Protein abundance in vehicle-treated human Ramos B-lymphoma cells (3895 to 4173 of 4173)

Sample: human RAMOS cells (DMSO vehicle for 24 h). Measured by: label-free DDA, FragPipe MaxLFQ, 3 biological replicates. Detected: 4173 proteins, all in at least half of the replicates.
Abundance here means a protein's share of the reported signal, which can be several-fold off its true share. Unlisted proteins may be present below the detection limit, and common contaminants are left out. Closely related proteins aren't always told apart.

3895. PXN Paxillin | 7.6 ppm
3896. MND1 Meiotic nuclear division protein 1 homolog | 7.6 ppm
3897. CIB1 Calcium and integrin-binding protein 1 | 7.5 ppm
3898. HPS6 BLOC-2 complex member HPS6 | 7.5 ppm
3899. RFX5 DNA-binding protein RFX5 | 7.5 ppm
3900. TP53 Cellular tumor antigen p53 | 7.5 ppm
3901. SMG7 Nonsense-mediated mRNA decay factor SMG7 | 7.5 ppm
3902. UBQLN2 Ubiquilin-2 | 7.5 ppm
3903. ATP2B4 Plasma membrane calcium-transporting ATPase 4 | 7.5 ppm
3904. RHOF Rho-related GTP-binding protein RhoF | 7.5 ppm
3905. MED12 Mediator of RNA polymerase II transcription subunit 12 | 7.5 ppm
3906. CENPV Centromere protein V | 7.5 ppm
3907. QSER1 Glutamine and serine-rich protein 1 | 7.5 ppm
3908. PEX5 Peroxisomal targeting signal 1 receptor | 7.5 ppm
3909. GOLGA4 Golgin subfamily A member 4 | 7.4 ppm
3910. FHIP2A FHF complex subunit HOOK interacting protein 2A | 7.4 ppm
3911. PMS2 Mismatch repair endonuclease PMS2 | 7.4 ppm
3912. CEP55 Centrosomal protein of 55 kDa | 7.4 ppm
3913. TBC1D10A TBC1 domain family member 10A | 7.4 ppm
3914. ELF2 ETS-related transcription factor Elf-2 | 7.4 ppm
3915. TCF25 Ribosome quality control complex subunit TCF25 | 7.4 ppm
3916. BORCS6 BLOC-1-related complex subunit 6 | 7.4 ppm
3917. PRPF18 Pre-mRNA-splicing factor 18 | 7.3 ppm
3918. MAN1A2 Mannosyl-oligosaccharide 1,2-alpha-mannosidase IB | 7.3 ppm
3919. ZC3H12D Probable ribonuclease ZC3H12D | 7.3 ppm
3920. MGA MAX gene-associated protein | 7.3 ppm
3921. PEG10 Retrotransposon-derived protein PEG10 | 7.3 ppm
3922. BUB1B Mitotic checkpoint serine/threonine-protein kinase BUB1 beta | 7.3 ppm
3923. RABGGTB Geranylgeranyl transferase type-2 subunit beta | 7.3 ppm
3924. ZNF280C Zinc finger protein 280C | 7.2 ppm
3925. LIN54 Protein lin-54 homolog | 7.2 ppm
3926. SIRT1 NAD-dependent protein deacetylase sirtuin-1 | 7.2 ppm
3927. FCHSD2 F-BAR and double SH3 domains protein 2 | 7.2 ppm
3928. TRAF6 TNF receptor-associated factor 6 | 7.2 ppm
3929. NEIL1 Endonuclease 8-like 1 | 7.2 ppm
3930. TMT1B Thiol S-methyltransferase TMT1B | 7.1 ppm
3931. NFRKB Nuclear factor related to kappa-B-binding protein | 7.1 ppm
3932. SIRT6 NAD-dependent protein deacylase sirtuin-6 | 7.1 ppm
3933. APLP2 Amyloid beta precursor like protein 2 | 7.1 ppm
3934. DLGAP5 Disks large-associated protein 5 | 7.1 ppm
3935. MTR Methionine synthase | 7.1 ppm
3936. CEP250 Centrosome-associated protein CEP250 | 7.1 ppm
3937. GCFC2 Intron Large complex component GCFC2 | 7 ppm
3938. HPSE Heparanase | 7 ppm
3939. PSEN1 Presenilin-1 | 7 ppm
3940. VGLL4 Transcription cofactor vestigial-like protein 4 | 7 ppm
3941. CCDC117 Coiled-coil domain-containing protein 117 | 7 ppm
3942. SRPK2 SRSF protein kinase 2 | 7 ppm
3943. WDR26 WD repeat-containing protein 26 | 7 ppm
3944. CHID1 Chitinase domain-containing protein 1 | 7 ppm
3945. TDP1 Tyrosyl-DNA phosphodiesterase 1 | 6.9 ppm
3946. NT5DC2 5'-nucleotidase domain-containing protein 2 | 6.9 ppm
3947. KDM5C Lysine-specific demethylase 5C | 6.9 ppm
3948. UBE2J2 Ubiquitin-conjugating enzyme E2 J2 | 6.9 ppm
3949. TMF1 TATA element modulatory factor | 6.9 ppm
3950. VPS13A Intermembrane lipid transfer protein VPS13A | 6.8 ppm
3951. MADD MAP kinase-activating death domain protein | 6.8 ppm
3952. MTCL1 Microtubule cross-linking factor 1 | 6.8 ppm
3953. CYP20A1 Cytochrome P450 20A1 | 6.8 ppm
3954. CCS Copper chaperone for superoxide dismutase | 6.8 ppm
3955. TASOR2 Protein TASOR 2 | 6.8 ppm
3956. DCP1B mRNA-decapping enzyme 1B | 6.8 ppm
3957. ZYG11B Protein zyg-11 homolog B | 6.7 ppm
3958. HSD17B8 (3R)-3-hydroxyacyl-CoA dehydrogenase | 6.7 ppm
3959. TMEM201 Transmembrane protein 201 | 6.7 ppm
3960. BCAP29 B-cell receptor-associated protein 29 | 6.7 ppm
3961. MED22 Mediator of RNA polymerase II transcription subunit 22 | 6.7 ppm
3962. HSD17B11 Estradiol 17-beta-dehydrogenase 11 | 6.7 ppm
3963. SARM1 NAD(+) hydrolase SARM1 | 6.7 ppm
3964. EARS2 Nondiscriminating glutamyl-tRNA synthetase EARS2, mitochondrial | 6.7 ppm
3965. MAPK9 Mitogen-activated protein kinase 9 | 6.7 ppm
3966. RAI1 Retinoic acid-induced protein 1 | 6.6 ppm
3967. ACTR5 Actin-related protein 5 | 6.6 ppm
3968. GFM2 Ribosome-releasing factor 2, mitochondrial | 6.6 ppm
3969. MCM3AP Germinal-center associated nuclear protein | 6.6 ppm
3970. CIZ1 Cip1-interacting zinc finger protein | 6.6 ppm
3971. CAMLG Guided entry of tail-anchored proteins factor CAMLG | 6.6 ppm
3972. RNF25 E3 ubiquitin-protein ligase RNF25 | 6.6 ppm
3973. RMND1 Required for meiotic nuclear division protein 1 homolog | 6.6 ppm
3974. NLRP11 NACHT, LRR and PYD domains-containing protein 11 | 6.6 ppm
3975. ZBTB21 Zinc finger and BTB domain-containing protein 21 | 6.5 ppm
3976. FANCD2 Fanconi anemia group D2 protein | 6.5 ppm
3977. SLC41A3 Solute carrier family 41 member 3 | 6.5 ppm
3978. TRIM21 E3 ubiquitin-protein ligase TRIM21 | 6.5 ppm
3979. BRD8 Bromodomain-containing protein 8 | 6.5 ppm
3980. TYK2 Non-receptor tyrosine-protein kinase TYK2 | 6.5 ppm
3981. ATG2B Autophagy-related protein 2 homolog B | 6.5 ppm
3982. TTK Dual specificity protein kinase TTK | 6.4 ppm
3983. SETD2 Histone-lysine N-methyltransferase SETD2 | 6.4 ppm
3984. EP300 Histone acetyltransferase p300 | 6.4 ppm
3985. R3HDM1 R3H domain-containing protein 1 | 6.4 ppm
3986. CASP8 Caspase-8 | 6.4 ppm
3987. CDAN1 Codanin-1 | 6.3 ppm
3988. UGT8 2-hydroxyacylsphingosine 1-beta-galactosyltransferase | 6.3 ppm
3989. GOSR2 Golgi SNAP receptor complex member 2 | 6.3 ppm
3990. RANBP9 Ran-binding protein 9 | 6.3 ppm
3991. ABHD12 Lysophosphatidylserine lipase ABHD12 | 6.3 ppm
3992. KMT2D Histone-lysine N-methyltransferase 2D | 6.2 ppm
3993. TACC3 Transforming acidic coiled-coil-containing protein 3 | 6.2 ppm
3994. PCIF1 mRNA (2'-O-methyladenosine-N(6)-)-methyltransferase | 6.2 ppm
3995. PIAS1 E3 SUMO-protein ligase PIAS1 | 6.2 ppm
3996. MARF1 Meiosis regulator and mRNA stability factor 1 | 6.2 ppm
3997. TST Thiosulfate sulfurtransferase | 6.2 ppm
3998. RAD17 Cell cycle checkpoint protein RAD17 | 6.2 ppm
3999. MECP2 Methyl-CpG-binding protein 2 | 6.1 ppm
4000. PNPLA6 Patatin-like phospholipase domain-containing protein 6 | 6.1 ppm
4001. ZKSCAN1 Zinc finger protein with KRAB and SCAN domains 1 | 6.1 ppm
4002. DHPS Deoxyhypusine synthase | 6 ppm
4003. KHNYN Protein KHNYN | 6 ppm
4004. TELO2 Telomere length regulation protein TEL2 homolog | 6 ppm
4005. PHF8 Histone lysine demethylase PHF8 | 6 ppm
4006. ERCC2 General transcription and DNA repair factor IIH helicase subunit XPD | 6 ppm
4007. SNTB2 Beta-2-syntrophin | 6 ppm
4008. ANGEL1 Protein angel homolog 1 | 6 ppm
4009. KAT8 Histone acetyltransferase KAT8 | 5.9 ppm
4010. RASA2 Ras GTPase-activating protein 2 | 5.9 ppm
4011. UCKL1 Uridine-cytidine kinase-like 1 | 5.9 ppm
4012. PNKD Probable thioesterase PNKD | 5.9 ppm
4013. RAB4A Ras-related protein Rab-4A | 5.9 ppm
4014. LRRC1 Leucine-rich repeat-containing protein 1 | 5.9 ppm
4015. MAN2A1 Alpha-mannosidase 2 | 5.9 ppm
4016. TK1 Thymidine kinase, cytosolic | 5.9 ppm
4017. MBOAT7 Membrane-bound acylglycerophosphatidylinositol O-acyltransferase MBOAT7 | 5.8 ppm
4018. ATP2C1 Calcium-transporting ATPase type 2C member 1 | 5.8 ppm
4019. METTL15 12S rRNA N(4)-cytidine methyltransferase METTL15 | 5.8 ppm
4020. EEF2K Eukaryotic elongation factor 2 kinase | 5.8 ppm
4021. MINK1 Misshapen-like kinase 1 | 5.8 ppm
4022. HLA-DOB HLA class II histocompatibility antigen, DO beta chain | 5.8 ppm
4023. MIEF1 Mitochondrial dynamics protein MIEF1 | 5.8 ppm
4024. CCNB1 G2/mitotic-specific cyclin-B1 | 5.7 ppm
4025. MRPL51 Large ribosomal subunit protein mL51 | 5.7 ppm
4026. PSMG3 Proteasome assembly chaperone 3 | 5.7 ppm
4027. N4BP3 NEDD4-binding protein 3 | 5.7 ppm
4028. FOXJ3 Forkhead box protein J3 | 5.7 ppm
4029. IRF2BP2 Interferon regulatory factor 2-binding protein 2 | 5.7 ppm
4030. ANKRD40 Ankyrin repeat domain-containing protein 40 | 5.6 ppm
4031. EBF3 Transcription factor COE3 | 5.6 ppm
4032. R3HCC1L Coiled-coil domain-containing protein R3HCC1L | 5.6 ppm
4033. CDK17 Cyclin-dependent kinase 17 | 5.6 ppm
4034. CDKN2A Tumor suppressor ARF | 5.6 ppm
4035. SLCO4A1 Solute carrier organic anion transporter family member 4A1 | 5.5 ppm
4036. TONSL Tonsoku-like protein | 5.5 ppm
4037. MCRS1 Microspherule protein 1 | 5.5 ppm
4038. APPBP2 Amyloid protein-binding protein 2 | 5.5 ppm
4039. DOCK11 Dedicator of cytokinesis protein 11 | 5.5 ppm
4040. USP16 Ubiquitin carboxyl-terminal hydrolase 16 | 5.5 ppm
4041. MAP4K2 Mitogen-activated protein kinase kinase kinase kinase 2 | 5.5 ppm
4042. TSC1 Hamartin | 5.5 ppm
4043. RUBCN Run domain Beclin-1-interacting and cysteine-rich domain-containing protein | 5.5 ppm
4044. OXR1 Oxidation resistance protein 1 | 5.4 ppm
4045. ATPAF1 ATP synthase mitochondrial F1 complex assembly factor 1 | 5.4 ppm
4046. ATG2A Autophagy-related protein 2 homolog A | 5.4 ppm
4047. NLRC3 NLR family CARD domain-containing protein 3 | 5.4 ppm
4048. NOMO1 BOS complex subunit NOMO1 | 5.3 ppm
4049. CADM1 Cell adhesion molecule 1 | 5.3 ppm
4050. TNRC6B Trinucleotide repeat-containing gene 6B protein | 5.3 ppm
4051. IPO13 Importin-13 | 5.3 ppm
4052. RACGAP1 Rac GTPase-activating protein 1 | 5.2 ppm
4053. EHBP1 EH domain-binding protein 1 | 5.2 ppm
4054. ZDHHC13 Palmitoyltransferase ZDHHC13 | 5.2 ppm
4055. LILRB1 Leukocyte immunoglobulin-like receptor subfamily B member 1 | 5.2 ppm
4056. RSBN1 Lysine-specific demethylase 9 | 5.2 ppm
4057. GPBP1 Vasculin | 5.2 ppm
4058. BCKDHB 2-oxoisovalerate dehydrogenase subunit beta, mitochondrial | 5.1 ppm
4059. FTSJ1 tRNA (cytidine(32)/guanosine(34)-2'-O)-methyltransferase | 5.1 ppm
4060. NSD3 Histone-lysine N-methyltransferase NSD3 | 5.1 ppm
4061. CIP2A Protein CIP2A | 5.1 ppm
4062. TSPYL1 Testis-specific Y-encoded-like protein 1 | 5.1 ppm
4063. NOA1 Nitric oxide-associated protein 1 | 5.1 ppm
4064. FARP2 FERM, ARHGEF and pleckstrin domain-containing protein 2 | 5.1 ppm
4065. DGCR8 Microprocessor complex subunit DGCR8 | 5.1 ppm
4066. GLCCI1 Glucocorticoid-induced transcript 1 protein | 5 ppm
4067. CHTF8 Chromosome transmission fidelity protein 8 homolog | 5 ppm
4068. PFKFB2 6-phosphofructo-2-kinase/fructose-2,6-bisphosphatase 2 | 4.9 ppm
4069. RFX7 DNA-binding protein RFX7 | 4.9 ppm
4070. FAM120B Constitutive coactivator of peroxisome proliferator-activated receptor gamma | 4.9 ppm
4071. FBXW11 F-box/WD repeat-containing protein 11 | 4.9 ppm
4072. MICU1 Calcium uptake protein 1, mitochondrial | 4.9 ppm
4073. TRAF5 TNF receptor-associated factor 5 | 4.9 ppm
4074. LRIG1 Leucine-rich repeats and immunoglobulin-like domains protein 1 | 4.9 ppm
4075. PAN2 PAN2-PAN3 deadenylation complex catalytic subunit PAN2 | 4.8 ppm
4076. TASOR Protein TASOR | 4.8 ppm
4077. SRCAP Helicase SRCAP | 4.8 ppm
4078. MFN2 Mitofusin-2 | 4.8 ppm
4079. C18orf21 UPF0711 protein C18orf21 | 4.7 ppm
4080. SENP6 Sentrin-specific protease 6 | 4.7 ppm
4081. GCC1 GRIP and coiled-coil domain-containing protein 1 | 4.7 ppm
4082. JMJD1C Probable JmjC domain-containing histone demethylation protein 2C | 4.7 ppm
4083. N4BP1 NEDD4-binding protein 1 | 4.7 ppm
4084. TTF1 Transcription termination factor 1 | 4.6 ppm
4085. THAP11 THAP domain-containing protein 11 | 4.6 ppm
4086. CAPG Macrophage-capping protein | 4.6 ppm
4087. ZNF609 Zinc finger protein 609 | 4.6 ppm
4088. ZNF24 Zinc finger protein 24 | 4.5 ppm
4089. MIOS GATOR2 complex protein MIOS | 4.5 ppm
4090. HAUS2 HAUS augmin-like complex subunit 2 | 4.5 ppm
4091. UTRN Utrophin | 4.5 ppm
4092. ATP11C Phospholipid-transporting ATPase IG | 4.4 ppm
4093. PCDHGC3 Protocadherin gamma-C3 | 4.4 ppm
4094. DCAF1 DDB1- and CUL4-associated factor 1 | 4.4 ppm
4095. HMMR Hyaluronan mediated motility receptor | 4.4 ppm
4096. SGF29 SAGA-associated factor 29 | 4.4 ppm
4097. LRRK1 Leucine-rich repeat serine/threonine-protein kinase 1 | 4.4 ppm
4098. CLP1 Polyribonucleotide 5'-hydroxyl-kinase Clp1 | 4.4 ppm
4099. SYNE3 Nesprin-3 | 4.4 ppm
4100. TLK2 Serine/threonine-protein kinase tousled-like 2 | 4.4 ppm
4101. ATAD5 ATPase family AAA domain-containing protein 5 | 4.3 ppm
4102. HMG20B SWI/SNF-related matrix-associated actin-dependent regulator of chromatin subfamily E member 1-related | 4.3 ppm
4103. RB1CC1 RB1-inducible coiled-coil protein 1 | 4.2 ppm
4104. FBXO9 F-box only protein 9 | 4.2 ppm
4105. CNNM4 Metal transporter CNNM4 | 4.2 ppm
4106. IBTK Inhibitor of Bruton tyrosine kinase | 4.1 ppm
4107. NCKIPSD NCK-interacting protein with SH3 domain | 4.1 ppm
4108. PAXX Protein PAXX | 4.1 ppm
4109. AKNA Microtubule organization protein AKNA | 4.1 ppm
4110. TSEN54 tRNA-splicing endonuclease subunit Sen54 | 4.1 ppm
4111. BLTP2 Bridge-like lipid transfer protein family member 2 | 4 ppm
4112. CHTF18 Chromosome transmission fidelity protein 18 homolog | 4 ppm
4113. RUFY3 Protein RUFY3 | 4 ppm
4114. LONP2 Lon protease homolog 2, peroxisomal | 4 ppm
4115. KMT2A Histone-lysine N-methyltransferase 2A | 4 ppm
4116. PLEKHO2 Pleckstrin homology domain-containing family O member 2 | 4 ppm
4117. HLA-E HLA class I histocompatibility antigen, alpha chain E | 3.9 ppm
4118. HECTD4 Probable E3 ubiquitin-protein ligase HECTD4 | 3.8 ppm
4119. CINP Cyclin-dependent kinase 2-interacting protein | 3.8 ppm
4120. ESS2 Splicing factor ESS-2 homolog | 3.8 ppm
4121. KMT2B Histone-lysine N-methyltransferase 2B | 3.8 ppm
4122. TRPV2 Transient receptor potential cation channel subfamily V member 2 | 3.8 ppm
4123. ITPR2 Inositol 1,4,5-trisphosphate-gated calcium channel ITPR2 | 3.8 ppm
4124. CHD1L Chromodomain-helicase-DNA-binding protein 1-like | 3.7 ppm
4125. DCAF10 DDB1- and CUL4-associated factor 10 | 3.7 ppm
4126. ABL2 Tyrosine-protein kinase ABL2 | 3.7 ppm
4127. TP53BP2 Apoptosis-stimulating of p53 protein 2 | 3.6 ppm
4128. ARID4A AT-rich interactive domain-containing protein 4A | 3.6 ppm
4129. YEATS2 YEATS domain-containing protein 2 | 3.6 ppm
4130. DHRS13 Dehydrogenase/reductase SDR family member 13 | 3.6 ppm
4131. SIPA1L1 Signal-induced proliferation-associated 1-like protein 1 | 3.6 ppm
4132. PEX16 Peroxisomal membrane protein PEX16 | 3.6 ppm
4133. GIPC1 PDZ domain-containing protein GIPC1 | 3.5 ppm
4134. CC2D1B Coiled-coil and C2 domain-containing protein 1B | 3.5 ppm
4135. LIN9 Protein lin-9 homolog | 3.5 ppm
4136. NCOR2 Nuclear receptor corepressor 2 | 3.5 ppm
4137. NR2C2AP Nuclear receptor 2C2-associated protein | 3.5 ppm
4138. RELB Transcription factor RelB | 3.4 ppm
4139. CHD9 Chromodomain-helicase-DNA-binding protein 9 | 3.4 ppm
4140. EXOG Nuclease EXOG, mitochondrial | 3.3 ppm
4141. TAX1BP1 Tax1-binding protein 1 | 3.3 ppm
4142. OSBPL7 Oxysterol-binding protein-related protein 7 | 3.3 ppm
4143. TRANK1 TPR and ankyrin repeat-containing protein 1 | 3.3 ppm
4144. CEP128 Centrosomal protein of 128 kDa | 3.2 ppm
4145. NRBF2 Nuclear receptor-binding factor 2 | 3.2 ppm
4146. KANSL1 KAT8 regulatory NSL complex subunit 1 | 3.2 ppm
4147. KAT6A Histone acetyltransferase KAT6A | 3.2 ppm
4148. CARD6 Caspase recruitment domain-containing protein 6 | 3.2 ppm
4149. LUZP1 Leucine zipper protein 1 | 3.1 ppm
4150. HAUS5 HAUS augmin-like complex subunit 5 | 3.1 ppm
4151. SKA3 Spindle and kinetochore-associated protein 3 | 3.1 ppm
4152. MOCS3 Adenylyltransferase and sulfurtransferase MOCS3 | 3 ppm
4153. H1-2 Histone H1.2 | 3 ppm
4154. KIF21B Kinesin-like protein KIF21B | 3 ppm
4155. WDR62 WD repeat-containing protein 62 | 3 ppm
4156. BMP2K BMP-2-inducible protein kinase | 2.9 ppm
4157. ADAT3 Probable inactive tRNA-specific adenosine deaminase-like protein 3 | 2.9 ppm
4158. INSR Insulin receptor | 2.9 ppm
4159. ECT2 Protein ECT2 | 2.9 ppm
4160. DMAC2 Distal membrane-arm assembly complex protein 2 | 2.8 ppm
4161. KLHL6 Kelch-like protein 6 | 2.8 ppm
4162. CARNMT1 Carnosine N-methyltransferase | 2.8 ppm
4163. DCAKD Dephospho-CoA kinase domain-containing protein | 2.6 ppm
4164. UBAP1 Ubiquitin-associated protein 1 | 2.5 ppm
4165. REPIN1 DNA-binding protein REPIN1 | 2.5 ppm
4166. EAF2 ELL-associated factor 2 | 2.4 ppm
4167. MICALL1 MICAL-like protein 1 | 2.4 ppm
4168. SNX8 Sorting nexin-8 | 2.3 ppm
4169. ZC2HC1A Zinc finger C2HC domain-containing protein 1A | 2.2 ppm
4170. WDR6 tRNA (34-2'-O)-methyltransferase regulator WDR6 | 2.1 ppm
4171. ZFYVE16 Zinc finger FYVE domain-containing protein 16 | 2.1 ppm
4172. GALNS N-acetylgalactosamine-6-sulfatase | 1.8 ppm
4173. PPFIBP1 Liprin-beta-1 | 1.4 ppm